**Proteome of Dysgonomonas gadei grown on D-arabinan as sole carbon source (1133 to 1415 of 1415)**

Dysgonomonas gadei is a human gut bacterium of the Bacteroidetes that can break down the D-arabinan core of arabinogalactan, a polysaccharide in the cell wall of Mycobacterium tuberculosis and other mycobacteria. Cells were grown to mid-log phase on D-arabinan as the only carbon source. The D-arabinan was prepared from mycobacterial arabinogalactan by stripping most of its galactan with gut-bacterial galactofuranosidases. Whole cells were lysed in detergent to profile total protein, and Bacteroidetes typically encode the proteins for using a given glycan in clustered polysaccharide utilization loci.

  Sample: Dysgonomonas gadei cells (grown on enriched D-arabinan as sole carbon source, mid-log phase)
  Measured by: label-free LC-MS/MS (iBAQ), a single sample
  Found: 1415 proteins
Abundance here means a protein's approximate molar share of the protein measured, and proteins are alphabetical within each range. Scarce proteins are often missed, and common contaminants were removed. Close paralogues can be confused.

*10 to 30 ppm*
gene	accession	description
dacA	F5J097	Diadenylate cyclase
fcl	F5IW98	GDP-L-fucose synthase
HMPREF9455_00003	F5ISD6	BACON domain-containing protein
HMPREF9455_00008	F5ISE1	Thiamine pyrophosphokinase
HMPREF9455_00060	F5ISJ3	MiaB-like tRNA modifying enzyme
HMPREF9455_00070	F5ISK3	Peptidase_M23 domain-containing protein
HMPREF9455_00080	F5ISL3	Methyltransf_21 domain-containing protein
HMPREF9455_00182	F5ISW5	Uncharacterized protein
HMPREF9455_00258	F5IT41	Indolepyruvate oxidoreductase subunit IorA
HMPREF9455_00266	F5IT49	Alkaline phosphatase
HMPREF9455_00277	F5IT60	HTH marR-type domain-containing protein
HMPREF9455_00381	F5ITG4	Glyco_transf_20 domain-containing protein
HMPREF9455_00389	F5ITH2	TonB-dependent receptor plug domain-containing protein
HMPREF9455_00390	F5ITH3	DUF362 domain-containing protein
HMPREF9455_00424	F5ITK7	Rhamnogalacturonase A/B/Epimerase-like pectate lyase domain-containing protein
HMPREF9455_00460	F5ITP3	Sigma-54-dependent Fis family transcriptional regulator
HMPREF9455_00496	F5ITS9	OMP_b-brl_3 domain-containing protein
HMPREF9455_00508	F5ITU1	Uncharacterized protein
HMPREF9455_00520	F5ITV3	ABC-three component systems C-terminal domain-containing protein
HMPREF9455_00548	F5ITY1	TonB-dependent receptor plug domain-containing protein
HMPREF9455_00549	F5ITY2	YncE family protein
HMPREF9455_00671	F5IUA4	Dipeptidase
HMPREF9455_00720	F5IUF3	FCP1 homology domain-containing protein
HMPREF9455_00733	F5IUG6	ATPase_AAA_core domain-containing protein
HMPREF9455_00734	F5IUG7	GFO_IDH_MocA domain-containing protein
HMPREF9455_00835	F5IVD5	site-specific DNA-methyltransferase (adenine-specific)
HMPREF9455_00925	F5IVM5	Collagenase
HMPREF9455_00953	F5IVQ3	Glycosyltransferase 2-like domain-containing protein
HMPREF9455_00959	F5IVQ9	Glyco_trans_4-like_N domain-containing protein
HMPREF9455_01006	F5IVV6	4Fe-4S ferredoxin-type domain-containing protein
HMPREF9455_01021	F5IVX1	N-acetyltransferase domain-containing protein
HMPREF9455_01056	F5IW06	Flavodoxin_2 domain-containing protein
HMPREF9455_01175	F5IUM5	Uncharacterized protein
HMPREF9455_01185	F5IUN5	DNA polymerase III, delta subunit
HMPREF9455_01280	F5IUY0	ACT domain-containing protein
HMPREF9455_01324	F5IV24	TPR_REGION domain-containing protein
HMPREF9455_01358	F5IV58	Fn3_like domain-containing protein
HMPREF9455_01375	F5IV75	Ribose 5-phosphate isomerase B
HMPREF9455_01449	F5IWI2	Radical SAM core domain-containing protein
HMPREF9455_01496	F5IWM9	ABC transporter domain-containing protein
HMPREF9455_01519	F5IWQ2	OstA-like_N domain-containing protein
HMPREF9455_01521	F5IWQ4	Outer membrane protein beta-barrel domain-containing protein
HMPREF9455_01571	F5IWV4	SusE domain-containing protein
HMPREF9455_01572	F5IWV5	RagB/SusD domain-containing protein
HMPREF9455_01573	F5IWV6	TonB-dependent receptor plug domain-containing protein
HMPREF9455_01588	F5IWX1	RagB/SusD domain-containing protein
HMPREF9455_01595	F5IWX8	Ribulokinase
HMPREF9455_01721	F5IXA4	Uncharacterized protein
HMPREF9455_01770	F5IXF3	Nicotinate-nucleotide diphosphorylase
HMPREF9455_01880	F5IXR3	TIGR02453 family protein
HMPREF9455_01894	F5IXS7	ABC transporter domain-containing protein
HMPREF9455_01912	F5IXU5	Mechanosensitive ion channel inner membrane domain-containing protein
HMPREF9455_01921	F5IXV4	Phosphatidylcholine 1-acylhydrolase
HMPREF9455_01962	F5IXZ5	Adenosylcobinamide kinase
HMPREF9455_02003	F5IY36	Major facilitator superfamily (MFS) profile domain-containing protein
HMPREF9455_02020	F5IY53	YbbR-like protein
HMPREF9455_02051	F5IY84	Histidine kinase domain-containing protein
HMPREF9455_02056	F5IY89	Uncharacterized protein
HMPREF9455_02119	F5IYF2	Abhydrolase_2 domain-containing protein
HMPREF9455_02290	F5IYR0	Nudix hydrolase domain-containing protein
HMPREF9455_02303	F5IYS3	Pyr_redox_2 domain-containing protein
HMPREF9455_02391	F5IZ74	YjgP/YjgQ family permease
HMPREF9455_02550	F5IZN3	ROK family protein
HMPREF9455_02605	F5IZT8	DUF5040 domain-containing protein
HMPREF9455_02630	F5IZW3	O-methyltransferase
HMPREF9455_02659	F5IZZ2	M20_dimer domain-containing protein
HMPREF9455_02808	F5J0E1	Thioredoxin domain-containing protein
HMPREF9455_02839	F5J0H2	FAD_binding_3 domain-containing protein
HMPREF9455_02844	F5J0H7	HD domain-containing protein
HMPREF9455_02863	F5J0J6	NADP-dependent malic enzyme
HMPREF9455_02895	F5J0M8	tRNA nuclease CdiA C-terminal domain-containing protein
HMPREF9455_02990	F5J0X3	HTH cro/C1-type domain-containing protein
HMPREF9455_03188	F5J1H1	Bac_surface_Ag domain-containing protein
HMPREF9455_03302	F5J1T5	Translocation and assembly module TamB C-terminal domain-containing protein
HMPREF9455_03335	F5J1W8	Uncharacterized protein
HMPREF9455_03337	F5J1X0	PBPb domain-containing protein
HMPREF9455_03376	F5J1Y1	Nucleotidyl transferase AbiEii/AbiGii toxin family protein
HMPREF9455_03388	F5J1Z3	Riboflavin biosynthesis protein RibD
HMPREF9455_03434	F5J239	Uncharacterized protein
HMPREF9455_03448	F5J253	Glyco_trans_2-like domain-containing protein
HMPREF9455_03449	F5J254	NodB homology domain-containing protein
HMPREF9455_03496	F5J2C9	Winged helix DNA-binding domain-containing protein
HMPREF9455_03610	F5J2P3	Peptidase M19
HMPREF9455_03663	F5J2U6	Nudix hydrolase domain-containing protein
HMPREF9455_03666	F5J2U9	LPS-assembly protein LptD central domain-containing protein
HMPREF9455_03671	F5J2V4	Peptidase_S9 domain-containing protein
HMPREF9455_03681	F5J2W4	Transporter
HMPREF9455_03756	F5J339	F5/8 type C domain-containing protein
HMPREF9455_03795	F5J378	Peptidase_M23 domain-containing protein
HMPREF9455_03856	F5J3D9	Cation_ATPase_N domain-containing protein
HMPREF9455_03859	F5J3E2	DUF1680 domain-containing protein
HMPREF9455_03918	F5J3K1	S4 RNA-binding domain-containing protein
HMPREF9455_04089	F5J422	LPS export ABC transporter periplasmic protein LptC
HMPREF9455_04106	F5J439	Outer membrane protein beta-barrel domain-containing protein
lpxC	F5IXV0	UDP-3-O-acyl-N-acetylglucosamine deacetylase
mraZ	F5IWS0	Transcriptional regulator MraZ
mutL	F5IWQ3	DNA mismatch repair protein MutL
panC	F5IUV0	Pantothenate synthetase
prmA	F5J3L0	Ribosomal protein L11 methyltransferase
purU	F5IY35	Formyltetrahydrofolate deformylase
recF	F5J2Q5	DNA replication and repair protein RecF
recR	F5IY10	Recombination protein RecR
rsgA	F5IWA4	Small ribosomal subunit biogenesis GTPase RsgA
rsmH	F5IWR9	Ribosomal RNA small subunit methyltransferase H
trmD	F5IW61	tRNA (guanine-N(1)-)-methyltransferase

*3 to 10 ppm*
symbol	protein id	protein name
cbiD	F5IXS8	Cobalt-precorrin-5B C(1)-methyltransferase
coaE	F5IY54	Dephospho-CoA kinase
hisA	F5ISN2	1-(5-phosphoribosyl)-5-[(5-phosphoribosylamino)methylideneamino] imidazole-4-carboxamide isomerase
HMPREF9455_00111	F5ISP4	BT-3987-like N-terminal domain-containing protein
HMPREF9455_00141	F5ISS4	TIGR02757 family protein
HMPREF9455_00197	F5ISY0	Glycos_transf_1 domain-containing protein
HMPREF9455_00199	F5ISY2	Protein kinase domain-containing protein
HMPREF9455_00255	F5IT38	MR_MLE domain-containing protein
HMPREF9455_00264	F5IT47	Glyco_hydro_63 domain-containing protein
HMPREF9455_00367	F5ITF0	TonB-dependent receptor plug domain-containing protein
HMPREF9455_00451	F5ITN4	DUF3320 domain-containing protein
HMPREF9455_00655	F5IU88	Response regulatory domain-containing protein
HMPREF9455_00665	F5IU98	Penicillin-binding protein 2
HMPREF9455_00692	F5IUC5	Coproporphyrinogen-III oxidase
HMPREF9455_00702	F5IUD5	SWIM-type domain-containing protein
HMPREF9455_00712	F5IUE5	Sigma-54-dependent Fis family transcriptional regulator
HMPREF9455_00732	F5IUG5	DUF4276 family protein
HMPREF9455_00768	F5IUK1	Pirin
HMPREF9455_00940	F5IVP0	Gliding motility associated protein GldN
HMPREF9455_00950	F5IVQ0	Glycosyl transferase family 1 domain-containing protein
HMPREF9455_01052	F5IW02	Aamy domain-containing protein
HMPREF9455_01077	F5IW27	NADH-quinone oxidoreductase subunit L
HMPREF9455_01092	F5IW42	DUF2851 domain-containing protein
HMPREF9455_01093	F5IW43	DNA_MISMATCH_REPAIR_2 domain-containing protein
HMPREF9455_01167	F5IUL7	Methyltransf_21 domain-containing protein
HMPREF9455_01179	F5IUM9	Uncharacterized protein
HMPREF9455_01201	F5IUQ1	Maltose/galactoside acetyltransferase domain-containing protein
HMPREF9455_01223	F5IUS3	HTH marR-type domain-containing protein
HMPREF9455_01240	F5IUU0	Galactofuranosyltransferase
HMPREF9455_01296	F5IUZ6	Erythromycin biosynthesis sensory transduction protein eryC1
HMPREF9455_01312	F5IV12	DUF3278 domain-containing protein
HMPREF9455_01323	F5IV23	AAA_31 domain-containing protein
HMPREF9455_01357	F5IV57	DNA-binding transcriptional activator
HMPREF9455_01380	F5IWB3	Glycosyl-hydrolase 97 C-terminal oligomerisation domain-containing protein
HMPREF9455_01466	F5IWJ9	Y_Y_Y domain-containing protein
HMPREF9455_01490	F5IWM3	TonB-dependent receptor plug domain-containing protein
HMPREF9455_01517	F5IWQ0	PpiC domain-containing protein
HMPREF9455_01526	F5IWQ9	Cell division protein FtsQ
HMPREF9455_01534	F5IWR7	PASTA domain-containing protein
HMPREF9455_01570	F5IWV3	Cycloisomaltooligosaccharide glucanotransferase
HMPREF9455_01582	F5IWW5	Glyco_hydro_2_C domain-containing protein
HMPREF9455_01586	F5IWW9	RagB/SusD domain-containing protein
HMPREF9455_01716	F5IX99	Magnesium-translocating P-type ATPase
HMPREF9455_01778	F5IXG1	Outer membrane efflux protein
HMPREF9455_01780	F5IXG3	HlyD_D23 domain-containing protein
HMPREF9455_01786	F5IXG9	Probable ATP-binding protein YbiT
HMPREF9455_01881	F5IXR4	Hemolysin
HMPREF9455_01899	F5IXT2	PepSY domain-containing protein
HMPREF9455_01907	F5IXU0	Na_H_Exchanger domain-containing protein
HMPREF9455_01908	F5IXU1	OmpA-like domain-containing protein
HMPREF9455_01952	F5IXY5	TYR_PHOSPHATASE_2 domain-containing protein
HMPREF9455_01961	F5IXZ4	Winged helix DNA-binding domain-containing protein
HMPREF9455_01965	F5IXZ8	Aminotransferase
HMPREF9455_02049	F5IY82	PhoU domain-containing protein
HMPREF9455_02062	F5IY95	SSD domain-containing protein
HMPREF9455_02069	F5IYA2	UPF0597 protein HMPREF9455_02069
HMPREF9455_02071	F5IYA4	DAGKc domain-containing protein
HMPREF9455_02085	F5IYB8	DNA_MISMATCH_REPAIR_2 domain-containing protein
HMPREF9455_02120	F5IYF3	Glycoamylase domain-containing protein
HMPREF9455_02126	F5IYF9	Y_Y_Y domain-containing protein
HMPREF9455_02127	F5IYG0	Transporter
HMPREF9455_02128	F5IYG1	CzcA family heavy metal efflux pump
HMPREF9455_02129	F5IYG2	HlyD_D23 domain-containing protein
HMPREF9455_02146	F5IYH9	ABC transporter domain-containing protein
HMPREF9455_02163	F5IYJ6	Lactamase_B domain-containing protein
HMPREF9455_02273	F5IYP3	Right handed beta helix domain-containing protein
HMPREF9455_02276	F5IYP6	Oxidoreductase C-terminal domain-containing protein
HMPREF9455_02325	F5IYU5	Altronate oxidoreductase
HMPREF9455_02416	F5IZ99	GFO_IDH_MocA domain-containing protein
HMPREF9455_02518	F5IZK1	histidine kinase
HMPREF9455_02549	F5IZN2	ATP-grasp domain-containing protein
HMPREF9455_02662	F5IZZ5	ABC transporter
HMPREF9455_02691	F5J024	OMP_b-brl_3 domain-containing protein
HMPREF9455_02702	F5J035	Penicillin-binding protein 1C
HMPREF9455_02792	F5J0C5	Radical_SAM domain-containing protein
HMPREF9455_02809	F5J0E2	D-alanyl-D-alanine carboxypeptidase/D-alanyl-D-alanine-endopeptidase
HMPREF9455_02823	F5J0F6	dITP/XTP pyrophosphatase
HMPREF9455_02849	F5J0I2	Sulfatase N-terminal domain-containing protein
HMPREF9455_02885	F5J0L8	DNA helicase
HMPREF9455_02938	F5J0S1	PDZ domain-containing protein
HMPREF9455_02948	F5J0T1	Ferrous iron transport protein B
HMPREF9455_02965	F5J0U8	4Fe-4S ferredoxin-type domain-containing protein
HMPREF9455_02994	F5J0X7	CBM_48 domain-containing protein
HMPREF9455_03003	F5J0Y6	OMP_b-brl domain-containing protein
HMPREF9455_03075	F5J158	Rhodanese domain-containing protein
HMPREF9455_03139	F5J1C2	Phage integrase SAM-like domain-containing protein
HMPREF9455_03219	F5J1K2	Mg chelatase
HMPREF9455_03222	F5J1K5	Response regulatory domain-containing protein
HMPREF9455_03232	F5J1L5	Undecaprenyl-phosphate glucose phosphotransferase
HMPREF9455_03233	F5J1L6	histidine kinase
HMPREF9455_03236	F5J1L9	RagB/SusD domain-containing protein
HMPREF9455_03283	F5J1R6	CBAH domain-containing protein
HMPREF9455_03295	F5J1S8	DUF2807 domain-containing protein
HMPREF9455_03299	F5J1T2	RNA polymerase sigma-54 factor
HMPREF9455_03355	F5J296	Aldo_ket_red domain-containing protein
HMPREF9455_03382	F5J1Y7	Peptidase_M23 domain-containing protein
HMPREF9455_03390	F5J1Z5	OMP_b-brl domain-containing protein
HMPREF9455_03408	F5J213	Alpha-glucosidase
HMPREF9455_03418	F5J223	Short-chain dehydrogenase/reductase SDR
HMPREF9455_03453	F5J258	Exo-1,4-beta-D-glucosaminidase
HMPREF9455_03457	F5J262	Trk system potassium uptake protein TrkA
HMPREF9455_03460	F5J265	Aamy domain-containing protein
HMPREF9455_03484	F5J2B7	N6_N4_Mtase domain-containing protein
HMPREF9455_03502	F5J2D5	WYL domain-containing protein
HMPREF9455_03536	F5J2G9	Glycosyl hydrolases family 2 sugar binding domain-containing protein
HMPREF9455_03564	F5J2J7	Endonuclease NucS C-terminal domain-containing protein
HMPREF9455_03579	F5J2L2	AAA domain-containing protein
HMPREF9455_03587	F5J2M0	NAD(+) hydrolase ThsA
HMPREF9455_03598	F5J2N1	Uncharacterized protein
HMPREF9455_03634	F5J2R7	Anthranilate phosphoribosyltransferase
HMPREF9455_03741	F5J324	Carbohydrate kinase
HMPREF9455_03785	F5J368	Epimerase domain-containing protein
HMPREF9455_03791	F5J374	DNA polymerase III, delta' subunit
HMPREF9455_03798	F5J381	Uncharacterized protein
HMPREF9455_03866	F5J3E9	CoA-substrate-specific enzyme activase
HMPREF9455_03894	F5J3H7	TldD/PmbA family protein
HMPREF9455_03928	F5J3L1	Outer membrane protein beta-barrel domain-containing protein
HMPREF9455_03970	F5J3Q3	Methyltransf_2 domain-containing protein
HMPREF9455_03984	F5J3R7	DNA-binding transcriptional activator
HMPREF9455_04064	F5J3Z7	Peptidase S1 domain-containing protein
HMPREF9455_04074	F5J407	Translocation and assembly module TamB C-terminal domain-containing protein
HMPREF9455_04092	F5J425	Phosphatidylcholine 1-acylhydrolase
HMPREF9455_04099	F5J432	Methylamine utilisation protein MauE domain-containing protein
lpxK	F5J1D7	Tetraacyldisaccharide 4-kinase
mfd	F5IXJ6	Transcription-repair-coupling factor
ppk	F5IYM9	Polyphosphate kinase
radA	F5J3Z8	DNA repair protein RadA
rnz	F5J0D6	Ribonuclease Z
rsmA	F5IYZ4	Ribosomal RNA small subunit methyltransferase A
sucC	F5ITR7	Succinate--CoA ligase
tilS	F5IUI1	tRNA(Ile)-lysidine synthase
trmB	F5J3E4	tRNA (guanine-N(7)-)-methyltransferase

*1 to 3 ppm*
gene name	accession	protein name
HMPREF9455_00081	F5ISL4	histidine kinase
HMPREF9455_00107	F5ISP0	STN domain-containing protein
HMPREF9455_00118	F5ISQ1	DNA-binding transcriptional activator
HMPREF9455_00127	F5ISR0	Secretin/TonB short N-terminal domain-containing protein
HMPREF9455_00209	F5ISZ2	Gliding motility-associated lipoprotein GldB
HMPREF9455_00256	F5IT39	AMP-binding domain-containing protein
HMPREF9455_00382	F5ITG5	Glyco_hydro_15 domain-containing protein
HMPREF9455_00397	F5ITI0	DUF6377 domain-containing protein
HMPREF9455_00401	F5ITI4	Uncharacterized protein
HMPREF9455_00437	F5ITM0	Glyco_hyd_65N_2 domain-containing protein
HMPREF9455_00918	F5IVL8	Uncharacterized protein
HMPREF9455_01051	F5IW01	4-alpha-glucanotransferase
HMPREF9455_01129	F5IW79	Uncharacterized protein
HMPREF9455_01164	F5IUL4	Alpha-L-rhamnosidase six-hairpin glycosidase domain-containing protein
HMPREF9455_01254	F5IUV4	TonB-dependent receptor
HMPREF9455_01259	F5IUV9	ABC transporter domain-containing protein
HMPREF9455_01579	F5IWW2	Beta-galactosidase
HMPREF9455_01581	F5IWW4	DUF4986 domain-containing protein
HMPREF9455_01635	F5IX18	Type I restriction-modification system, M subunit
HMPREF9455_01810	F5IXJ3	Plug domain-containing protein
HMPREF9455_01897	F5IXT0	Tetrapyrrole methylase domain-containing protein
HMPREF9455_01942	F5IXX5	Tricorn protease homolog
HMPREF9455_02125	F5IYF8	Plug domain-containing protein
HMPREF9455_02173	F5IYK6	Uncharacterized protein
HMPREF9455_02316	F5IYT6	NLPC_P60 domain-containing protein
HMPREF9455_02327	F5IYU7	histidine kinase
HMPREF9455_02503	F5IZI6	Endo-beta-1,6-galactanase-like domain-containing protein
HMPREF9455_02544	F5IZM7	Cystathionine gamma-synthase
HMPREF9455_02580	F5IZR3	TonB-dependent receptor-like beta-barrel domain-containing protein
HMPREF9455_02780	F5J0B3	Uncharacterized protein
HMPREF9455_02847	F5J0I0	TPR_REGION domain-containing protein
HMPREF9455_02935	F5J0R8	Bac_surface_Ag domain-containing protein
HMPREF9455_02997	F5J0Y0	TonB C-terminal domain-containing protein
HMPREF9455_03235	F5J1L8	TonB-dependent receptor plug domain-containing protein
HMPREF9455_03356	F5J297	histidine kinase
HMPREF9455_03470	F5J275	Beta-galactosidase
HMPREF9455_03813	F5J396	FecR protein domain-containing protein
HMPREF9455_03851	F5J3D4	YD repeat (Two copies)
HMPREF9455_03957	F5J3P0	PlsC domain-containing protein
recG	F5IZN7	ATP-dependent DNA helicase RecG
recO	F5IW44	DNA repair protein RecO

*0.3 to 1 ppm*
gene	accession	protein
HMPREF9455_00036	F5ISG9	SAM_MT_RSMB_NOP domain-containing protein
HMPREF9455_01104	F5IW54	Thioredoxin domain-containing protein
HMPREF9455_01333	F5IV33	Uncharacterized protein
HMPREF9455_01779	F5IXG2	SSD domain-containing protein
HMPREF9455_03469	F5J274	histidine kinase